## Whole-cell proteome of human DLD-1 colorectal cancer cells with degron-tagged PCID2 (1 to 472 of 3779)

In these DLD-1 colorectal adenocarcinoma cells, a micro auxin-inducible degron and an HA tag were fused to the N-terminus of PCID2. PCID2 is a subunit of TREX-2, the complex that docks at the nuclear pore basket to help export a subset of mRNAs. A TIR1 ubiquitin ligase knocked into the RCC1 locus lets auxin trigger rapid degradation of the tagged protein. Cleared urea lysates were digested and quantified by label-free LC-MS.

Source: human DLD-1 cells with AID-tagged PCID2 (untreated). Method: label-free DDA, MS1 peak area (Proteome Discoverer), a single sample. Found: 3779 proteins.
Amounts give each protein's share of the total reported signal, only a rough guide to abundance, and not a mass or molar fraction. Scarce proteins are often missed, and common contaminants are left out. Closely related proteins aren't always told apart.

1. KRT8 – Keratin, type II cytoskeletal 8	4.5%
2. GAPDH – Glyceraldehyde-3-phosphate dehydrogenase	3.6%
3. KRT18 – Keratin, type I cytoskeletal 18	2.6%
4. PKM – Pyruvate kinase PKM	2.4%
5. HSPD1 – 60 kDa heat shock protein, mitochondrial	1.5%
6. ENO1 – Alpha-enolase	1.5%
7. NPM1 – Nucleophosmin	1%
8. HSPA8 – Heat shock cognate 71 kDa protein	1%
9. HSPA5 – Endoplasmic reticulum chaperone BiP	0.94%
10. EEF2 – Elongation factor 2	0.93%
11. HSP90AA1 – Heat shock protein HSP 90-alpha	0.91%
12. PPIA – Peptidyl-prolyl cis-trans isomerase A	0.87%
13. PLEC – Plectin	0.84%
14. KRT19 – Keratin, type I cytoskeletal 19	0.81%
15. ALDOA – Fructose-bisphosphate aldolase A	0.73%
16. HSP90AB1 – Heat shock protein HSP 90-beta	0.73%
17. FLNA – Filamin-A	0.68%
18. AHNAK – Neuroblast differentiation-associated protein AHNAK	0.68%
19. HNRNPK – Heterogeneous nuclear ribonucleoprotein K	0.62%
20. HNRNPA2B1 – Heterogeneous nuclear ribonucleoproteins A2/B1	0.58%
21. LDHA – L-lactate dehydrogenase A chain	0.55%
22. TPI1 – Triosephosphate isomerase	0.53%
23. NCL – Nucleolin	0.52%
24. HSP90B1 – Endoplasmin	0.5%
25. LMNA – Prelamin-A/C	0.5%
26. LDHB – L-lactate dehydrogenase B chain	0.49%
27. MYH9 – Myosin-9	0.46%
28. H4C1 – Histone H4	0.45%
29. HSPE1 – 10 kDa heat shock protein, mitochondrial	0.44%
30. PFN1 – Profilin-1	0.44%
31. TUBB – Tubulin beta chain	0.41%
32. ANXA2 – Annexin A2	0.4%
33. ANXA1 – Annexin A1	0.4%
34. HSPB1 – Heat shock protein beta-1	0.39%
35. P4HB – Protein disulfide-isomerase	0.38%
36. PDIA3 – Protein disulfide-isomerase A3	0.38%
37. YWHAZ – 14-3-3 protein zeta/delta	0.38%
38. HSPA9 – Stress-70 protein, mitochondrial	0.37%
39. AGR2 – Anterior gradient protein 2 homolog	0.36%
40. VCP – Transitional endoplasmic reticulum ATPase	0.36%
41. HNRNPU – Heterogeneous nuclear ribonucleoprotein U	0.35%
42. HNRNPA1 – Heterogeneous nuclear ribonucleoprotein A1	0.34%
43. CLTC – Clathrin heavy chain 1	0.34%
44. PGK1 – Phosphoglycerate kinase 1	0.33%
45. ATP5F1B – ATP synthase F(1) complex subunit beta, mitochondrial	0.33%
46. CCT2 – T-complex protein 1 subunit beta	0.32%
47. PRDX1 – Peroxiredoxin-1	0.32%
48. GSTP1 – Glutathione S-transferase P	0.32%
49. ATP5F1A – ATP synthase F(1) complex subunit alpha, mitochondrial	0.32%
50. CALR – Calreticulin	0.31%
51. MDH2 – Malate dehydrogenase, mitochondrial	0.31%
52. GANAB – Neutral alpha-glucosidase AB	0.31%
53. RAN – GTP-binding nuclear protein Ran	0.3%
54. CCT4 – T-complex protein 1 subunit delta	0.3%
55. HNRNPM – Heterogeneous nuclear ribonucleoprotein M	0.29%
56. CFL1 – Cofilin-1	0.28%
57. RPSA – Small ribosomal subunit protein uS2	0.28%
58. PPIB – Peptidyl-prolyl cis-trans isomerase B	0.27%
59. HNRNPA3 – Heterogeneous nuclear ribonucleoprotein A3	0.27%
60. FLNB – Filamin-B	0.27%
61. FASN – Fatty acid synthase	0.26%
62. XRCC5 – X-ray repair cross-complementing protein 5	0.26%
63. XRCC6 – X-ray repair cross-complementing protein 6	0.26%
64. SPTBN1 – Spectrin beta chain, non-erythrocytic 1	0.25%
65. PRDX2 – Peroxiredoxin-2	0.25%
66. RPL4 – Large ribosomal subunit protein uL4	0.25%
67. CCT8 – T-complex protein 1 subunit theta	0.24%
68. PRKDC – DNA-dependent protein kinase catalytic subunit	0.24%
69. RACK1 – Small ribosomal subunit protein RACK1	0.24%
70. DYNC1H1 – Cytoplasmic dynein 1 heavy chain 1	0.23%
71. GPI – Glucose-6-phosphate isomerase	0.23%
72. YWHAE – 14-3-3 protein epsilon	0.23%
73. PDIA6 – Protein disulfide-isomerase A6	0.23%
74. LRPPRC – Leucine-rich PPR motif-containing protein, mitochondrial	0.23%
75. RPL6 – Large ribosomal subunit protein eL6	0.23%
76. CCT5 – T-complex protein 1 subunit epsilon	0.22%
77. HNRNPL – Heterogeneous nuclear ribonucleoprotein L	0.22%
78. KPNB1 – Importin subunit beta-1	0.22%
79. PCBP1 – Poly(rC)-binding protein 1	0.21%
80. UBA1 – Ubiquitin-like modifier-activating enzyme 1	0.21%
81. PHGDH – D-3-phosphoglycerate dehydrogenase	0.21%
82. HNRNPC – Heterogeneous nuclear ribonucleoproteins C1/C2	0.21%
83. CCT3 – T-complex protein 1 subunit gamma	0.21%
84. VDAC1 – Non-selective voltage-gated ion channel VDAC1	0.21%
85. ACTN4 – Alpha-actinin-4	0.21%
86. EPRS1 – Bifunctional glutamate/proline--tRNA ligase	0.2%
87. TMSB10 – Thymosin beta-10	0.2%
88. TCP1 – T-complex protein 1 subunit alpha	0.2%
89. RPL7 – Large ribosomal subunit protein uL30	0.2%
90. CCT7 – T-complex protein 1 subunit eta	0.19%
91. MIF – Macrophage migration inhibitory factor	0.19%
92. CCT6A – T-complex protein 1 subunit zeta	0.19%
93. CANX – Calnexin	0.19%
94. PTBP1 – Polypyrimidine tract-binding protein 1	0.19%
95. PRDX6 – Peroxiredoxin-6	0.19%
96. RPS8 – Small ribosomal subunit protein eS8	0.19%
97. PCNA – Proliferating cell nuclear antigen	0.18%
98. TRIM28 – Transcription intermediary factor 1-beta	0.18%
99. SHMT2 – Serine hydroxymethyltransferase, mitochondrial	0.18%
100. RPL3 – Large ribosomal subunit protein uL3	0.18%
101. PGD – 6-phosphogluconate dehydrogenase, decarboxylating	0.18%
102. HSPH1 – Heat shock protein 105 kDa	0.18%
103. MATR3 – Matrin-3	0.17%
104. CPOX – Oxygen-dependent coproporphyrinogen-III oxidase, mitochondrial	0.17%
105. EEF1D – Elongation factor 1-delta	0.17%
106. NONO – Non-POU domain-containing octamer-binding protein	0.17%
107. SPTAN1 – Spectrin alpha chain, non-erythrocytic 1	0.17%
108. PHB2 – Prohibitin-2	0.17%
109. ANXA5 – Annexin A5	0.17%
110. RPS3 – Small ribosomal subunit protein uS3	0.17%
111. EZR – Ezrin	0.17%
112. TUFM – Elongation factor Tu, mitochondrial	0.17%
113. STIP1 – Stress-induced-phosphoprotein 1	0.16%
114. TXN – Thioredoxin	0.16%
115. TALDO1 – Transaldolase	0.16%
116. PA2G4 – Proliferation-associated protein 2G4	0.16%
117. RPN1 – Dolichyl-diphosphooligosaccharide--protein glycosyltransferase subunit 1	0.16%
118. VDAC2 – Non-selective voltage-gated ion channel VDAC2	0.16%
119. DHX9 – ATP-dependent RNA helicase A	0.16%
120. PHB1 – Prohibitin 1	0.16%
121. PAICS – Bifunctional phosphoribosylaminoimidazole carboxylase/phosphoribosylaminoimidazole succinocarboxamide synthetase	0.16%
122. LMNB1 – Lamin-B1	0.16%
123. KHSRP – Far upstream element-binding protein 2	0.16%
124. TKT – Transketolase	0.16%
125. PARP1 – Poly [ADP-ribose] polymerase 1	0.15%
126. RPL7A – Large ribosomal subunit protein eL8	0.15%
127. RPS7 – Small ribosomal subunit protein eS7	0.15%
128. RPS3A – Small ribosomal subunit protein eS1	0.15%
129. PDIA4 – Protein disulfide-isomerase A4	0.15%
130. ATIC – Bifunctional purine biosynthesis protein ATIC	0.14%
131. HMGB1 – High mobility group protein B1	0.14%
132. RPLP2 – Large ribosomal subunit protein P2	0.14%
133. MTHFD1 – C-1-tetrahydrofolate synthase, cytoplasmic	0.14%
134. VCL – Vinculin	0.14%
135. EEF1G – Elongation factor 1-gamma	0.14%
136. RPL13 – Large ribosomal subunit protein eL13	0.14%
137. CLIC1 – Chloride intracellular channel protein 1	0.14%
138. EIF3A – Eukaryotic translation initiation factor 3 subunit A	0.14%
139. ACLY – ATP-citrate synthase	0.14%
140. CKAP4 – Cytoskeleton-associated protein 4	0.14%
141. IMPDH2 – Inosine-5'-monophosphate dehydrogenase 2	0.14%
142. SLC3A2 – Amino acid transporter heavy chain SLC3A2	0.13%
143. GART – Trifunctional purine biosynthetic protein adenosine-3	0.13%
144. SFPQ – Splicing factor, proline- and glutamine-rich	0.13%
145. PSAT1 – Phosphoserine aminotransferase	0.13%
146. DSP – Desmoplakin	0.13%
147. RPS15A – Small ribosomal subunit protein uS8	0.13%
148. BLTP3A – Bridge-like lipid transfer protein family member 3A	0.13%
149. MDH1 – Malate dehydrogenase, cytoplasmic	0.12%
150. ILF2 – Interleukin enhancer-binding factor 2	0.12%
151. RPL12 – Large ribosomal subunit protein uL11	0.12%
152. HSPA4 – Heat shock 70 kDa protein 4	0.12%
153. RPS12 – Small ribosomal subunit protein eS12	0.12%
154. RPS4X – Small ribosomal subunit protein eS4, X isoform	0.12%
155. RPL5 – Large ribosomal subunit protein uL18	0.12%
156. CTSD – Cathepsin D	0.12%
157. WDR1 – WD repeat-containing protein 1	0.12%
158. LGALS3 – Galectin-3	0.12%
159. RPL15 – Large ribosomal subunit protein eL15	0.12%
160. RPS16 – Small ribosomal subunit protein uS9	0.12%
161. DDX5 – Probable ATP-dependent RNA helicase DDX5	0.12%
162. RPS18 – Small ribosomal subunit protein uS13	0.12%
163. SRSF3 – Serine/arginine-rich splicing factor 3	0.12%
164. RPL18 – Large ribosomal subunit protein eL18	0.12%
165. UGP2 – UTP--glucose-1-phosphate uridylyltransferase	0.12%
166. IPO5 – Importin-5	0.11%
167. PRDX5 – Peroxiredoxin-5, mitochondrial	0.11%
168. RPS5 – Small ribosomal subunit protein uS7	0.11%
169. KRT20 – Keratin, type I cytoskeletal 20	0.11%
170. SNRNP200 – U5 small nuclear ribonucleoprotein 200 kDa helicase	0.11%
171. PPA1 – Inorganic pyrophosphatase	0.11%
172. SRSF1 – Serine/arginine-rich splicing factor 1	0.11%
173. SLC25A3 – Solute carrier family 25 member 3	0.11%
174. RPS9 – Small ribosomal subunit protein uS4	0.11%
175. RPL8 – Large ribosomal subunit protein uL2	0.11%
176. CAP1 – Adenylyl cyclase-associated protein 1	0.1%
177. PCBP2 – Poly(rC)-binding protein 2	0.1%
178. IARS1 – Isoleucine--tRNA ligase, cytoplasmic	0.1%
179. RPS2 – Small ribosomal subunit protein uS5	0.1%
180. PARK7 – Parkinson disease protein 7	0.1%
181. PEBP1 – Phosphatidylethanolamine-binding protein 1	0.1%
182. CACYBP – Calcyclin-binding protein	0.1%
183. PRDX3 – Thioredoxin-dependent peroxide reductase, mitochondrial	0.1%
184. RPL9 – Large ribosomal subunit protein uL6	0.099%
185. DPYSL2 – Dihydropyrimidinase-related protein 2	0.098%
186. HNRNPF – Heterogeneous nuclear ribonucleoprotein F	0.098%
187. EIF4A3 – Eukaryotic initiation factor 4A-III	0.097%
188. JUP – Junction plakoglobin	0.097%
189. DDX1 – ATP-dependent RNA helicase DDX1	0.097%
190. G6PD – Glucose-6-phosphate 1-dehydrogenase	0.097%
191. HNRNPAB – Heterogeneous nuclear ribonucleoprotein A/B	0.096%
192. SLC2A1 – Solute carrier family 2, facilitated glucose transporter member 1	0.095%
193. UGDH – UDP-glucose 6-dehydrogenase	0.095%
194. CAND1 – Cullin-associated NEDD8-dissociated protein 1	0.095%
195. DDX39B – Spliceosome RNA helicase DDX39B	0.094%
196. EIF4A1 – Eukaryotic initiation factor 4A-I	0.094%
197. RPL11 – Large ribosomal subunit protein uL5	0.094%
198. VARS1 – Valine--tRNA ligase	0.093%
199. RPS20 – Small ribosomal subunit protein uS10	0.092%
200. RPLP1 – Large ribosomal subunit protein P1	0.092%
201. ERP29 – Endoplasmic reticulum resident protein 29	0.092%
202. ILF3 – Interleukin enhancer-binding factor 3	0.091%
203. RPL10A – Large ribosomal subunit protein uL1	0.091%
204. RPS11 – Small ribosomal subunit protein uS17	0.091%
205. TLN1 – Talin-1	0.091%
206. CS – Citrate synthase, mitochondrial	0.091%
207. GARS1 – Glycine--tRNA ligase	0.091%
208. IDH1 – Isocitrate dehydrogenase [NADP] cytoplasmic	0.09%
209. MCM7 – DNA replication licensing factor MCM7	0.089%
210. PGAM1 – Phosphoglycerate mutase 1	0.089%
211. PTMA – Prothymosin alpha	0.088%
212. TFRC – Transferrin receptor protein 1	0.088%
213. SLC25A5 – ADP/ATP translocase 2	0.088%
214. RPS13 – Small ribosomal subunit protein uS15	0.087%
215. SOD1 – Superoxide dismutase [Cu-Zn]	0.087%
216. RPS19 – Small ribosomal subunit protein eS19	0.086%
217. ACTB – Actin, cytoplasmic 1	0.086%
218. RPS6 – Small ribosomal subunit protein eS6	0.085%
219. PRKCSH – Glucosidase 2 subunit beta	0.085%
220. S100A6 – Protein S100-A6	0.085%
221. YARS1 – Tyrosine--tRNA ligase, cytoplasmic	0.085%
222. NASP – Nuclear autoantigenic sperm protein	0.084%
223. GLO1 – Lactoylglutathione lyase	0.084%
224. ACTG1 – Actin, cytoplasmic 2	0.084%
225. PSMA1 – Proteasome subunit alpha type-1	0.083%
226. NAP1L1 – Nucleosome assembly protein 1-like 1	0.083%
227. HNRNPH1 – Heterogeneous nuclear ribonucleoprotein H	0.083%
228. XPO1 – Exportin-1	0.083%
229. OLA1 – Obg-like ATPase 1	0.082%
230. RARS1 – Arginine--tRNA ligase, cytoplasmic	0.082%
231. HINT1 – Adenosine 5'-monophosphoramidase HINT1	0.082%
232. TXNDC5 – Thioredoxin domain-containing protein 5	0.081%
233. CSE1L – Exportin-2	0.081%
234. EPCAM – Epithelial cell adhesion molecule	0.08%
235. PSMD1 – 26S proteasome non-ATPase regulatory subunit 1	0.08%
236. PRPF19 – Pre-mRNA-processing factor 19	0.079%
237. RPL13A – Large ribosomal subunit protein uL13	0.078%
238. PSMA6 – Proteasome subunit alpha type-6	0.077%
239. HYOU1 – Hypoxia up-regulated protein 1	0.077%
240. PSMD11 – 26S proteasome non-ATPase regulatory subunit 11	0.077%
241. PTGES3 – Prostaglandin E synthase 3	0.076%
242. CAD – Multifunctional protein CAD	0.076%
243. ERH – Enhancer of rudimentary homolog	0.076%
244. RPL38 – Large ribosomal subunit protein eL38	0.076%
245. RPS17 – Small ribosomal subunit protein eS17	0.076%
246. ABCE1 – ATP-binding cassette sub-family E member 1	0.075%
247. OAT – Ornithine aminotransferase, mitochondrial	0.075%
248. SSRP1 – FACT complex subunit SSRP1	0.075%
249. ANXA3 – Annexin A3	0.075%
250. TPM4 – Tropomyosin alpha-4 chain	0.075%
251. SET – Protein SET	0.074%
252. CTNND1 – Catenin delta-1	0.074%
253. AK2 – Adenylate kinase 2, mitochondrial	0.074%
254. UQCRC1 – Cytochrome b-c1 complex subunit 1, mitochondrial	0.074%
255. MACROH2A1 – Core histone macro-H2A.1	0.074%
256. AHCY – Adenosylhomocysteinase	0.073%
257. ATP1A1 – Sodium/potassium-transporting ATPase subunit alpha-1	0.073%
258. PSMC4 – 26S proteasome regulatory subunit 6B	0.073%
259. PPP2R1A – Serine/threonine-protein phosphatase 2A 65 kDa regulatory subunit A alpha isoform	0.073%
260. SEPTIN9 – Septin-9	0.072%
261. PSMC6 – 26S proteasome regulatory subunit 10B	0.072%
262. RPS21 – Small ribosomal subunit protein eS21	0.072%
263. RPL27A – Large ribosomal subunit protein uL15	0.072%
264. LMNB2 – Lamin-B2	0.072%
265. DHX15 – ATP-dependent RNA helicase DHX15	0.071%
266. RPL17 – Large ribosomal subunit protein uL22	0.071%
267. GMPS – GMP synthase [glutamine-hydrolyzing]	0.07%
268. IPO7 – Importin-7	0.069%
269. SND1 – Staphylococcal nuclease domain-containing protein 1	0.069%
270. RPN2 – Dolichyl-diphosphooligosaccharide--protein glycosyltransferase subunit 2	0.069%
271. RPS10 – Small ribosomal subunit protein eS10	0.069%
272. RPL30 – Large ribosomal subunit protein eL30	0.068%
273. DDX17 – Probable ATP-dependent RNA helicase DDX17	0.068%
274. HMGB2 – High mobility group protein B2	0.068%
275. IMMT – MICOS complex subunit MIC60	0.068%
276. TARS1 – Threonine--tRNA ligase 1, cytoplasmic	0.068%
277. YWHAQ – 14-3-3 protein theta	0.067%
278. TMSB4X – Thymosin beta-4	0.067%
279. RPL23A – Large ribosomal subunit protein uL23	0.067%
280. ACTR3 – Actin-related protein 3	0.067%
281. RUVBL2 – RuvB-like 2	0.066%
282. SF3B1 – Splicing factor 3B subunit 1	0.066%
283. MCM3 – DNA replication licensing factor MCM3	0.066%
284. FABP5 – Fatty acid-binding protein 5	0.066%
285. SERPINH1 – Serpin H1	0.066%
286. RPS14 – Small ribosomal subunit protein uS11	0.066%
287. GOT2 – Aspartate aminotransferase, mitochondrial	0.065%
288. PSMC3 – 26S proteasome regulatory subunit 6A	0.065%
289. HADHA – Trifunctional enzyme subunit alpha, mitochondrial	0.065%
290. CAPZB – F-actin-capping protein subunit beta	0.065%
291. HSPA1A – Heat shock 70 kDa protein 1A	0.065%
292. MCM6 – DNA replication licensing factor MCM6	0.065%
293. RPL19 – Large ribosomal subunit protein eL19	0.064%
294. CTNNB1 – Catenin beta-1	0.064%
295. CTNNA1 – Catenin alpha-1	0.064%
296. EIF2S1 – Eukaryotic translation initiation factor 2 subunit 1	0.064%
297. SFN – 14-3-3 protein sigma	0.064%
298. BSG – Basigin	0.064%
299. ALDH18A1 – Delta-1-pyrroline-5-carboxylate synthase	0.063%
300. RTCB – RNA-splicing ligase RtcB homolog	0.063%
301. MYOF – Myoferlin	0.063%
302. ANP32A – Acidic leucine-rich nuclear phosphoprotein 32 family member A	0.063%
303. SEPTIN2 – Septin-2	0.063%
304. EEF1B2 – Elongation factor 1-beta	0.063%
305. RPS25 – Small ribosomal subunit protein eS25	0.063%
306. SSB – Lupus La protein	0.063%
307. MCM2 – DNA replication licensing factor MCM2	0.062%
308. EPS8L2 – Epidermal growth factor receptor kinase substrate 8-like protein 2	0.062%
309. HNRNPA0 – Heterogeneous nuclear ribonucleoprotein A0	0.062%
310. RTN4 – Reticulon-4	0.062%
311. G3BP1 – Ras GTPase-activating protein-binding protein 1	0.062%
312. RPL10 – Large ribosomal subunit protein uL16	0.061%
313. PSMA5 – Proteasome subunit alpha type-5	0.061%
314. PDCD6IP – Programmed cell death 6-interacting protein	0.061%
315. S100A10 – Protein S100-A10	0.061%
316. MCM4 – DNA replication licensing factor MCM4	0.061%
317. MYL6 – Myosin light polypeptide 6	0.06%
318. GCN1 – Stalled ribosome sensor GCN1	0.06%
319. RPL28 – Large ribosomal subunit protein eL28	0.06%
320. RAB7A – Ras-related protein Rab-7a	0.06%
321. RPL32 – Large ribosomal subunit protein eL32	0.06%
322. SUPT16H – FACT complex subunit SPT16	0.06%
323. ACAT1 – Acetyl-CoA acetyltransferase, mitochondrial	0.06%
324. ACAA2 – 3-ketoacyl-CoA thiolase, mitochondrial	0.06%
325. CALM1 – Calmodulin-1	0.059%
326. CAPZA1 – F-actin-capping protein subunit alpha-1	0.059%
327. TPT1 – Translationally-controlled tumor protein	0.059%
328. HSD17B10 – 3-hydroxyacyl-CoA dehydrogenase type-2	0.059%
329. DDOST – Dolichyl-diphosphooligosaccharide--protein glycosyltransferase 48 kDa subunit	0.059%
330. DDB1 – DNA damage-binding protein 1	0.059%
331. KPNA2 – Importin subunit alpha-1	0.059%
332. EFTUD2 – 116 kDa U5 small nuclear ribonucleoprotein component	0.059%
333. APEX1 – DNA repair nuclease/redox regulator APEX1	0.059%
334. RPL18A – Large ribosomal subunit protein eL20	0.058%
335. FKBP4 – Peptidyl-prolyl cis-trans isomerase FKBP4	0.058%
336. PSMC5 – 26S proteasome regulatory subunit 8	0.058%
337. CALU – Calumenin	0.057%
338. YWHAB – 14-3-3 protein beta/alpha	0.057%
339. RPL27 – Large ribosomal subunit protein eL27	0.057%
340. CORO1C – Coronin-1C	0.057%
341. GDI2 – Rab GDP dissociation inhibitor beta	0.057%
342. ERP44 – Endoplasmic reticulum resident protein 44	0.056%
343. CBX3 – Chromobox protein homolog 3	0.056%
344. TAGLN2 – Transgelin-2	0.056%
345. GFPT1 – Glutamine--fructose-6-phosphate aminotransferase [isomerizing] 1	0.056%
346. NARS1 – Asparagine--tRNA ligase, cytoplasmic	0.056%
347. CYB5B – Cytochrome b5 type B	0.056%
348. TBCA – Tubulin-specific chaperone A	0.055%
349. RUVBL1 – RuvB-like 1	0.055%
350. LAP3 – Cytosol aminopeptidase	0.055%
351. RPL24 – Large ribosomal subunit protein eL24	0.055%
352. RPL35 – Large ribosomal subunit protein uL29	0.055%
353. ETFA – Electron transfer flavoprotein subunit alpha, mitochondrial	0.055%
354. RSL1D1 – Ribosomal L1 domain-containing protein 1	0.055%
355. SF3B3 – Splicing factor 3B subunit 3	0.054%
356. S100A11 – Protein S100-A11	0.054%
357. HNRNPDL – Heterogeneous nuclear ribonucleoprotein D-like	0.054%
358. COPA – Coatomer subunit alpha	0.054%
359. QARS1 – Glutamine--tRNA ligase	0.054%
360. NAMPT – Nicotinamide phosphoribosyltransferase	0.054%
361. SNRPD2 – Small nuclear ribonucleoprotein Sm D2	0.054%
362. PSMC2 – 26S proteasome regulatory subunit 7	0.054%
363. CAPN1 – Calpain-1 catalytic subunit	0.053%
364. NME2 – Nucleoside diphosphate kinase B	0.053%
365. PUF60 – Poly(U)-binding-splicing factor PUF60	0.053%
366. EIF3I – Eukaryotic translation initiation factor 3 subunit I	0.053%
367. NME1 – Nucleoside diphosphate kinase A	0.053%
368. WARS1 – Tryptophan--tRNA ligase, cytoplasmic	0.052%
369. TUBB4B – Tubulin beta-4B chain	0.052%
370. DARS1 – Aspartate--tRNA ligase, cytoplasmic	0.052%
371. EIF6 – Eukaryotic translation initiation factor 6	0.052%
372. SRSF7 – Serine/arginine-rich splicing factor 7	0.052%
373. LASP1 – LIM and SH3 domain protein 1	0.052%
374. ARHGDIA – Rho GDP-dissociation inhibitor 1	0.052%
375. RPLP0 – Large ribosomal subunit protein uL10	0.051%
376. PSMA4 – Proteasome subunit alpha type-4	0.051%
377. HNRNPH3 – Heterogeneous nuclear ribonucleoprotein H3	0.051%
378. CCAR2 – Cell cycle and apoptosis regulator protein 2	0.051%
379. RANBP1 – Ran-specific GTPase-activating protein	0.051%
380. ACTR2 – Actin-related protein 2	0.051%
381. PSMD2 – 26S proteasome non-ATPase regulatory subunit 2	0.051%
382. SYNCRIP – Heterogeneous nuclear ribonucleoprotein Q	0.051%
383. RPL23 – Large ribosomal subunit protein uL14	0.051%
384. LRRC59 – Leucine-rich repeat-containing protein 59	0.051%
385. HNRNPD – Heterogeneous nuclear ribonucleoprotein D0	0.051%
386. YWHAH – 14-3-3 protein eta	0.05%
387. TRAP1 – Heat shock protein 75 kDa, mitochondrial	0.05%
388. RCC2 – Protein RCC2	0.05%
389. MARS1 – Methionine--tRNA ligase, cytoplasmic	0.05%
390. MCM5 – DNA replication licensing factor MCM5	0.05%
391. HNRNPUL2 – Heterogeneous nuclear ribonucleoprotein U-like protein 2	0.05%
392. PPL – Periplakin	0.049%
393. NAP1L4 – Nucleosome assembly protein 1-like 4	0.049%
394. HSD17B4 – Peroxisomal multifunctional enzyme type 2	0.049%
395. ECHS1 – Enoyl-CoA hydratase, mitochondrial	0.049%
396. ELAVL1 – ELAV-like protein 1	0.049%
397. AGPS – Alkyldihydroxyacetonephosphate synthase, peroxisomal	0.048%
398. ATP5PO – ATP synthase peripheral stalk subunit OSCP, mitochondrial	0.048%
399. ETFB – Electron transfer flavoprotein subunit beta	0.048%
400. FBL – rRNA 2'-O-methyltransferase fibrillarin	0.048%
401. TRA2B – Transformer-2 protein homolog beta	0.048%
402. FAT1 – Protocadherin Fat 1	0.048%
403. PSMA2 – Proteasome subunit alpha type-2	0.048%
404. RPL22 – Large ribosomal subunit protein eL22	0.048%
405. CAPNS1 – Calpain small subunit 1	0.048%
406. PSMD13 – 26S proteasome non-ATPase regulatory subunit 13	0.047%
407. CDC42 – Cell division control protein 42 homolog	0.047%
408. SNU13 – NHP2-like protein 1	0.047%
409. CD9 – CD9 antigen	0.047%
410. PDLIM1 – PDZ and LIM domain protein 1	0.047%
411. PRPF8 – Pre-mRNA-processing-splicing factor 8	0.047%
412. RPL31 – Large ribosomal subunit protein eL31	0.047%
413. GLUD1 – Glutamate dehydrogenase 1, mitochondrial	0.046%
414. EIF3L – Eukaryotic translation initiation factor 3 subunit L	0.046%
415. DSG2 – Desmoglein-2	0.046%
416. HDLBP – Vigilin	0.046%
417. ITGB4 – Integrin beta-4	0.046%
418. CNDP2 – Cytosolic non-specific dipeptidase	0.046%
419. FH – Fumarate hydratase, mitochondrial	0.046%
420. RRM1 – Ribonucleoside-diphosphate reductase large subunit	0.046%
421. RPS24 – Small ribosomal subunit protein eS24	0.046%
422. TARDBP – TAR DNA-binding protein 43	0.046%
423. CDC37 – Hsp90 co-chaperone Cdc37	0.046%
424. RANGAP1 – Ran GTPase-activating protein 1	0.046%
425. COX5A – Cytochrome c oxidase subunit 5A, mitochondrial	0.046%
426. ANXA4 – Annexin A4	0.045%
427. PSME2 – Proteasome activator complex subunit 2	0.045%
428. KARS1 – Lysine--tRNA ligase	0.045%
429. UQCRC2 – Cytochrome b-c1 complex subunit 2, mitochondrial	0.045%
430. PSMB2 – Proteasome subunit beta type-2	0.045%
431. PSMA3 – Proteasome subunit alpha type-3	0.044%
432. ESYT1 – Extended synaptotagmin-1	0.044%
433. PCK2 – Phosphoenolpyruvate carboxykinase [GTP], mitochondrial	0.044%
434. PSMB6 – Proteasome subunit beta type-6	0.044%
435. RNH1 – Ribonuclease inhibitor	0.044%
436. SRRM2 – Serine/arginine repetitive matrix protein 2	0.044%
437. PSMB1 – Proteasome subunit beta type-1	0.044%
438. MANF – Mesencephalic astrocyte-derived neurotrophic factor	0.044%
439. ANXA11 – Annexin A11	0.044%
440. DDX21 – Nucleolar RNA helicase 2	0.043%
441. TNPO1 – Transportin-1	0.043%
442. SRRT – Serrate RNA effector molecule homolog	0.043%
443. YBX1 – Y-box-binding protein 1	0.043%
444. AHSA1 – Activator of 90 kDa heat shock protein ATPase homolog 1	0.043%
445. KHDRBS1 – KH domain-containing, RNA-binding, signal transduction-associated protein 1	0.042%
446. THRAP3 – Thyroid hormone receptor-associated protein 3	0.042%
447. CTTN – Src substrate cortactin	0.042%
448. TXNRD1 – Thioredoxin reductase 1, cytoplasmic	0.042%
449. ATP2A2 – Sarcoplasmic/endoplasmic reticulum calcium ATPase 2	0.042%
450. RPS29 – Small ribosomal subunit protein uS14	0.042%
451. ARPC1B – Actin-related protein 2/3 complex subunit 1B	0.041%
452. NOLC1 – Nucleolar and coiled-body phosphoprotein 1	0.041%
453. ACAT2 – Acetyl-CoA acetyltransferase, cytosolic	0.041%
454. SARS1 – Serine--tRNA ligase, cytoplasmic	0.041%
455. RPL29 – Large ribosomal subunit protein eL29	0.041%
456. RPL14 – Large ribosomal subunit protein eL14	0.041%
457. MYO1C – Unconventional myosin-Ic	0.041%
458. COMT – Catechol O-methyltransferase	0.041%
459. RPS15 – Small ribosomal subunit protein uS19	0.041%
460. YWHAG – 14-3-3 protein gamma	0.041%
461. SLC25A24 – Mitochondrial adenyl nucleotide antiporter SLC25A24	0.04%
462. BTF3 – Transcription factor BTF3	0.04%
463. FUBP1 – Far upstream element-binding protein 1	0.04%
464. ITGB1 – Integrin beta-1	0.04%
465. EIF3B – Eukaryotic translation initiation factor 3 subunit B	0.04%
466. GOT1 – Aspartate aminotransferase, cytoplasmic	0.04%
467. PSMD7 – 26S proteasome non-ATPase regulatory subunit 7	0.04%
468. EIF3E – Eukaryotic translation initiation factor 3 subunit E	0.039%
469. RBM14 – RNA-binding protein 14	0.039%
470. S100A14 – Protein S100-A14	0.039%
471. ACO2 – Aconitate hydratase, mitochondrial	0.039%
472. RAB1A – Ras-related protein Rab-1A	0.039%

Keratins 8 and 18 sit at the top alongside GAPDH and PKM, and many chaperones (HSPD1, HSPA8, HSPA5, HSP90) follow. This is the usual profile of a simple epithelial carcinoma line. Abundant nucleolar and RNA-binding proteins such as NPM1, nucleolin and hnRNPs reflect the high biosynthetic activity of proliferating cells.